Title: Bordetella pertussis BP2398 – Isoaspartyl peptidase [Q7VW68]

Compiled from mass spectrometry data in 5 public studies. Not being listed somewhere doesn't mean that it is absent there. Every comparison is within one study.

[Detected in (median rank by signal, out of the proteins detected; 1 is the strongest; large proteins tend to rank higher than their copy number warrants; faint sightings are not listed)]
- cultured cells; no. 520 of 1500 (4 studies, 290 to 740)

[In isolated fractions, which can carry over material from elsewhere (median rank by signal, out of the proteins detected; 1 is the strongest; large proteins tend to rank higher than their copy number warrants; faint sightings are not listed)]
- cultured cells, culture medium; no. 210 of 710 (1 study)

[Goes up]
- 26 h vs 22 h of batch culture — Bordetella pertussis Tohama I cells from batch bioreactor cultures in chemically defined Stainer-Scholte-derived medium — 1.6x (n=3)

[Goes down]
- iron-depleted vs iron-replete medium, hfq mutant — Bordetella pertussis Tohama I cultured in Steiner-Scholte medium — 1.5x (n=4)